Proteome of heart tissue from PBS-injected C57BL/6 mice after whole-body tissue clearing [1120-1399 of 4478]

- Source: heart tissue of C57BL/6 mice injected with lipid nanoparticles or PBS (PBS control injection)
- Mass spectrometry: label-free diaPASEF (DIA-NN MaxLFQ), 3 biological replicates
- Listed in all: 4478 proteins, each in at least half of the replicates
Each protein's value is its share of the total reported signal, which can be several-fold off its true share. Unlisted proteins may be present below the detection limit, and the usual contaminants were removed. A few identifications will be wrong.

gene	description	abundance (ppm)
Cfl1	Cofilin-1	97
Actr2	Actin-related protein 2	96
Arl6ip5	PRA1 family protein 3	96
Stat3	Signal transducer and activator of transcription 3	96
Actr1a/Actr1b	Alpha-centractin	96
Acyp1	Acylphosphatase-1	96
Lzic	Protein LZIC	96
Etfrf1	Electron transfer flavoprotein regulatory factor 1	96
Prkaa2	5'-AMP-activated protein kinase catalytic subunit alpha-2	95
Mlip	Muscular LMNA-interacting protein	95
Popdc1	Popeye domain-containing protein 1	95
Mug1	Murinoglobulin-1	95
Tom1l2	TOM1-like protein 2	95
Capn1	Calpain-1 catalytic subunit	95
Dtymk	Thymidylate kinase	95
Acad8	Isobutyryl-CoA dehydrogenase, mitochondrial	95
Ttc19	Tetratricopeptide repeat protein 19, mitochondrial	94
Emd	Emerin	94
Gart	Trifunctional purine biosynthetic protein adenosine-3	94
Atp6v1e1	V-type proton ATPase subunit E 1	94
Arpc2	Actin-related protein 2/3 complex subunit 2	94
Pdcl3	Phosducin-like protein 3	94
Mecr	Enoyl-[acyl-carrier-protein] reductase, mitochondrial	94
Myo18b	Myosin XVIIIb	94
Txnrd1	Thioredoxin reductase 1, cytoplasmic	94
Ube3a	Ubiquitin-protein ligase E3A	94
Eif4a1	Eukaryotic initiation factor 4A-I	94
Rsu1	Ras suppressor protein 1	94
Ppip5k2	Inositol hexakisphosphate and diphosphoinositol-pentakisphosphate kinase 2	94
Hectd1	E3 ubiquitin-protein ligase HECTD1	93
Cops3	COP9 signalosome complex subunit 3	93
Gps1	COP9 signalosome complex subunit 1	93
Sar1b	Small COPII coat GTPase SAR1B	93
Lbr	Delta(14)-sterol reductase LBR	93
Hgd	Homogentisate 1,2-dioxygenase	93
Ogn	Mimecan	93
Snd1	Staphylococcal nuclease domain-containing protein 1	93
Ctnnb1	Catenin beta-1	93
Pnpt1	Polyribonucleotide nucleotidyltransferase 1, mitochondrial	93
Rpl8	Large ribosomal subunit protein uL2	93
Psmb5	Proteasome subunit beta type-5	93
Macf1	Microtubule-actin cross-linking factor 1, isoforms 1/2/3/4	93
Macroh2a2	Core histone macro-H2A.2	92
Nudt8	Mitochondrial coenzyme A diphosphatase NUDT8	92
St13	Hsc70-interacting protein	92
Etf1	Eukaryotic peptide chain release factor subunit 1	92
Ube2k	Ubiquitin-conjugating enzyme E2 K	92
Itga6	Integrin alpha-6	92
Homer1	Homer protein homolog 1	92
Napa	Alpha-soluble NSF attachment protein	91
Hdhd2	Haloacid dehalogenase-like hydrolase domain-containing protein 2	91
Pgrmc1	Membrane-associated progesterone receptor component 1	91
Tfam	Transcription factor A, mitochondrial	91
Vapa	Vesicle-associated membrane protein-associated protein A	91
Atox1	Copper transport protein ATOX1	91
Oxa1l	Mitochondrial inner membrane protein OXA1L	91
Slc25a42	Mitochondrial coenzyme A transporter SLC25A42	91
Q8VE95	UPF0598 protein C8orf82 homolog	91
Flot2	Flotillin-2	91
Snrpd3	Small nuclear ribonucleoprotein Sm D3	91
Atp6v1g1	V-type proton ATPase subunit G 1	91
Ahnak	AHNAK nucleoprotein (desmoyokin)	91
Sgcd	Delta-sarcoglycan	90
Metap2	Methionine aminopeptidase 2	90
Mrpl21	Large ribosomal subunit protein bL21m	90
Luzp1	Leucine zipper protein 1	90
Xdh	Xanthine dehydrogenase/oxidase	90
Pafah1b3	Platelet-activating factor acetylhydrolase IB subunit alpha1	90
Acad12	Acyl-Coenzyme A dehydrogenase family, member 12	90
Phospho1	Phosphoethanolamine/phosphocholine phosphatase	90
Ptbp1	Polypyrimidine tract-binding protein 1	90
Nt5c2	Cytosolic purine 5'-nucleotidase	90
Pah	Phenylalanine-4-hydroxylase	90
Tnnt3	Troponin T, fast skeletal muscle	90
Vps45	Vacuolar protein sorting-associated protein 45	90
Nedd4l	E3 ubiquitin-protein ligase NEDD4-like	90
Elavl1	ELAV-like protein 1	90
Flii	Protein flightless-1 homolog	90
Fbln5	Fibulin-5	89
Eif3e	Eukaryotic translation initiation factor 3 subunit E	89
Eif3k	Eukaryotic translation initiation factor 3 subunit K	89
Sec22b	Vesicle-trafficking protein SEC22b	89
Serhl	Serine hydrolase-like protein	89
Arpc5l	Actin-related protein 2/3 complex subunit 5-like protein	89
Mrpl22	Large ribosomal subunit protein uL22m	89
Dcakd	Dephospho-CoA kinase domain-containing protein	89
Rbm8a	RNA-binding protein 8A	89
Gpam	Glycerol-3-phosphate acyltransferase 1, mitochondrial	88
Sntb2	Beta-2-syntrophin	88
Cnn1	Calponin-1	88
Impa2	Inositol monophosphatase 2	88
Mrps31	Small ribosomal subunit protein mS31	88
Hpx	Hemopexin	88
Sec61b	Protein transport protein Sec61 subunit beta	87
Aldh1a1	Aldehyde dehydrogenase 1A1	87
Prph	Peripherin	87
Myadm	Myeloid-associated differentiation marker	87
Me1	NADP-dependent malic enzyme	87
Dnajc11	DnaJ homolog subfamily C member 11	87
Mcur1	Mitochondrial calcium uniporter regulator 1	87
Map3k20	Mitogen-activated protein kinase kinase kinase 20	87
Gars1	Glycine--tRNA ligase	87
Gucy2f	Retinal guanylyl cyclase 2	87
C4bpa	C4b-binding protein	87
Usp15	Ubiquitin carboxyl-terminal hydrolase 15	87
Mcpt4	Mast cell protease 4	87
Ap1g1	AP-1 complex subunit gamma-1	87
Syncrip	Heterogeneous nuclear ribonucleoprotein Q	87
Mybphl	Myosin-binding protein H-like	87
Nudc	Nuclear migration protein nudC	87
Fkbp11	Peptidyl-prolyl cis-trans isomerase FKBP11	87
Csrp1	Cysteine and glycine-rich protein 1	86
Mfn2	Mitofusin-2	86
Qdpr	Dihydropteridine reductase	86
Krt7	Keratin, type II cytoskeletal 7	86
Tkfc	Triokinase/FMN cyclase	86
Psmd3	26S proteasome non-ATPase regulatory subunit 3	86
Csrp2	Cysteine and glycine-rich protein 2	86
Dynlrb1	Dynein light chain roadblock-type 1	85
Rps14	Small ribosomal subunit protein uS11	85
Esyt1	Extended synaptotagmin-1	85
Hsd17b11	Estradiol 17-beta-dehydrogenase 11	85
Ndufaf6	NADH dehydrogenase (ubiquinone) complex I, assembly factor 6	85
Erc2/Erc1	ERC protein 2	85
Psma2	Proteasome subunit alpha type-2	85
Cd34	Hematopoietic progenitor cell antigen CD34	84
Eif3d	Eukaryotic translation initiation factor 3 subunit D	84
Dhrs1	Dehydrogenase/reductase SDR family member 1	84
Tmem43	Transmembrane protein 43	84
Fahd1	Oxaloacetate tautomerase FAHD1, mitochondrial	84
Rpl27	Large ribosomal subunit protein eL27	84
Iscu	Iron-sulfur cluster assembly enzyme ISCU	84
Clps	Colipase	84
Mospd1	Motile sperm domain-containing protein 1	84
Hnrnpl	Heterogeneous nuclear ribonucleoprotein L	84
Card19	Caspase recruitment domain-containing protein 19	84
Ppp5c	Serine/threonine-protein phosphatase 5	84
Pabpc1	Polyadenylate-binding protein 1	84
Tomm40	Mitochondrial import receptor subunit TOM40 homolog	83
Dhrs7c	Dehydrogenase/reductase SDR family member 7C	83
Afg3l1	Mitochondrial inner membrane m-AAA protease component AFG3L1	83
Tjp1	Tight junction protein 1	83
Rps6	Small ribosomal subunit protein eS6	83
Rpn2	Dolichyl-diphosphooligosaccharide--protein glycosyltransferase subunit 2	83
Cndp2	Cytosolic non-specific dipeptidase	83
Kcnj11	ATP-sensitive inward rectifier potassium channel 11	83
Mapt	Microtubule-associated protein tau	83
Vbp1	Prefoldin subunit 3	83
Tmed10	Transmembrane emp24 domain-containing protein 10	83
Actl6a	Actin-like protein 6A	83
Pygl	Glycogen phosphorylase, liver form	83
Pzp	Pregnancy zone protein	83
Commd1	COMM domain-containing protein 1	83
Bcap29	B-cell receptor-associated protein 29	82
Rpl21	Large ribosomal subunit protein eL21	82
Slc25a22	Mitochondrial glutamate carrier 1	82
Abce1	ATP-binding cassette sub-family E member 1	82
Mrpl39	Large ribosomal subunit protein mL39	82
Mrpl38	Large ribosomal subunit protein mL38	82
Bnip1	Vesicle transport protein SEC20	82
Ppp6r1	Serine/threonine-protein phosphatase 6 regulatory subunit 1	82
Col4a4	Collagen alpha-4(IV) chain	82
Smc3	Structural maintenance of chromosomes protein 3	82
Echdc3	Enoyl-CoA hydratase domain-containing protein 3, mitochondrial	81
Ssr4	Translocon-associated protein subunit delta	81
Eif5	Eukaryotic translation initiation factor 5	81
Phpt1	14 kDa phosphohistidine phosphatase	81
Csde1	Cold shock domain-containing protein E1	81
Abcc9	ATP-binding cassette sub-family C member 9	81
Yars1	Tyrosine--tRNA ligase, cytoplasmic	81
Sntb1	Beta-1-syntrophin	81
Ruvbl2	RuvB-like 2	81
Pdcd5	Programmed cell death protein 5	81
Hmgcl	Hydroxymethylglutaryl-CoA lyase, mitochondrial	81
Cul4b/Cul4a	Cullin-4B	81
Galk2	N-acetylgalactosamine kinase	81
Rhot2	Mitochondrial Rho GTPase 2	81
Cul2	Cullin-2	81
Ddost	Dolichyl-diphosphooligosaccharide--protein glycosyltransferase 48 kDa subunit	81
Rbm25	RNA-binding protein 25	81
Rtn3	Reticulon-3	80
Iqgap2	Ras GTPase-activating-like protein IQGAP2	80
Igbp1	Immunoglobulin-binding protein 1	80
Abhd12	Lysophosphatidylserine lipase ABHD12	80
Psma4	Proteasome subunit alpha type-4	80
Nceh1	Neutral cholesterol ester hydrolase 1	80
Lactb	Serine beta-lactamase-like protein LACTB, mitochondrial	80
Iqgap1	Ras GTPase-activating-like protein IQGAP1	80
Gss	Glutathione synthetase	80
Cops7a	COP9 signalosome complex subunit 7a	80
Tnni1	Troponin I, slow skeletal muscle	80
Mrpl23	Large ribosomal subunit protein uL23m	80
Strn3	Striatin-3	80
Ttr	Transthyretin	80
Nmnat3	Nicotinamide/nicotinic acid mononucleotide adenylyltransferase 3	79
Ttc38	Tetratricopeptide repeat protein 38	79
Eif3i	Eukaryotic translation initiation factor 3 subunit I	79
Oxsr1	Serine/threonine-protein kinase OSR1	79
Glrx5	Glutaredoxin-related protein 5, mitochondrial	79
Rgn	Regucalcin	79
Trim28	Transcription intermediary factor 1-beta	79
Gbp9	Guanylate-binding protein 9	79
Sars1	Serine--tRNA ligase, cytoplasmic	79
Eif4h	Eukaryotic translation initiation factor 4H	79
Tmem160	Transmembrane protein 160	79
Gk	Glycerol kinase	79
Hacd1	Very-long-chain (3R)-3-hydroxyacyl-CoA dehydratase 1	79
Lman1	Protein ERGIC-53	78
Pitrm1	Presequence protease, mitochondrial	78
Sephs1	Selenide, water dikinase 1	78
Klc1	Kinesin light chain 1	78
Cyb5b	Cytochrome b5 type B	78
Neb	Nebulin	78
Bcs1l	Mitochondrial chaperone BCS1	78
Cfhr4	Complement factor H-related 4	78
Slc2a1	Solute carrier family 2, facilitated glucose transporter member 1	78
Hmox2	Heme oxygenase 2	78
Sf3b2	Splicing factor 3B subunit 2	78
Vps29	Vacuolar protein sorting-associated protein 29	78
Mmrn2	Multimerin-2	78
Ppp3r1	Calcineurin subunit B type 1	77
Ppid	Peptidyl-prolyl cis-trans isomerase D	77
Dnajc28	DnaJ homolog subfamily C member 28	77
Lonp2	Lon protease homolog 2, peroxisomal	77
Coa7	Cytochrome c oxidase assembly factor 7	77
Mrpl41	Large ribosomal subunit protein mL41	77
Txndc17	Thioredoxin domain-containing protein 17	77
Agk	Acylglycerol kinase, mitochondrial	77
Abhd14b	Putative protein-lysine deacylase ABHD14B	77
Dip2c	Disco interacting protein 2 homolog C	77
Tmpo	Lamina-associated polypeptide 2, isoforms alpha/zeta	77
Sacs	Sacsin	77
Tut4	Terminal uridylyltransferase 4	77
Pgls	6-phosphogluconolactonase	77
Ide	Insulin-degrading enzyme	77
Pnpla8	Calcium-independent phospholipase A2-gamma	77
Nlrx1	NLR family member X1	77
Pdia6	Protein disulfide-isomerase A6	77
Rilp	Rab-interacting lysosomal protein	77
Nipsnap3b	Protein NipSnap homolog 3B	77
Chmp2a	Charged multivesicular body protein 2a	77
U2af2	Splicing factor U2AF 65 kDa subunit	76
Zpr1	Zinc finger protein ZPR1	76
Sec31b	Protein transport protein Sec31B	76
Stk39	STE20/SPS1-related proline-alanine-rich protein kinase	76
Apex1	DNA repair nuclease/redox regulator APEX1	76
Rock1	Rho-associated protein kinase 1	76
Cap2	Adenylyl cyclase-associated protein 2	76
Nploc4	Nuclear protein localization protein 4 homolog	76
Rbbp4/Rbbp7	Histone-binding protein RBBP4	76
Rps19	Small ribosomal subunit protein eS19	76
Pcmt1	Protein-L-isoaspartate(D-aspartate) O-methyltransferase	76
Sbds	Ribosome maturation protein SBDS	76
Ndufb9	NADH dehydrogenase [ubiquinone] 1 beta subcomplex subunit 9	76
Ankrd17	Ankyrin repeat domain-containing protein 17	76
Aldh9a1	4-trimethylaminobutyraldehyde dehydrogenase	76
Ctps1	CTP synthase 1	75
Arl8b	ADP-ribosylation factor-like protein 8B	75
Glod4	Glyoxalase domain-containing protein 4	75
Dsg2	Desmoglein-2	75
Mrpl20	Large ribosomal subunit protein bL20m	75
Mrc1	Macrophage mannose receptor 1	75
Glg1	Golgi apparatus protein 1	75
Crocc	Rootletin	75
Akr1c6	Estradiol 17 beta-dehydrogenase 5	75
Gnmt	Glycine N-methyltransferase	75
Pgam5	Serine/threonine-protein phosphatase PGAM5, mitochondrial	75
Lmf1	Lipase maturation factor 1	75
Rpl7a	Large ribosomal subunit protein eL8	75
Tollip	Toll-interacting protein	75
Xirp1	Xin actin-binding repeat-containing protein 1	75
Snf8	Vacuolar-sorting protein SNF8	75
Atp6v1c1	V-type proton ATPase subunit C 1	75
Gimap4	GTPase IMAP family member 4	74
Lrrc10	Leucine-rich repeat-containing protein 10	74
Mcat	Malonyl-CoA-acyl carrier protein transacylase, mitochondrial	74
Hspa4	Heat shock 70 kDa protein 4	74
Mettl7a1	Methyltransferase like 7A1	74
B2m	Beta-2-microglobulin	74
Cul1	Cullin-1	74